CTNND2 Catenin delta 2 in Sus scrofa

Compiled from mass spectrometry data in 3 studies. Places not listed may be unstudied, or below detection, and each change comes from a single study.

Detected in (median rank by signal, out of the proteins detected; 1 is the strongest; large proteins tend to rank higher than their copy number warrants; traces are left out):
  caudate nucleus; no. 940 of 5100 (1 study)
  cerebral cortex; no. 1000 of 4600 (1 study)
  pancreas; no. 2900 of 6500 (2 studies, 2200 to 3600)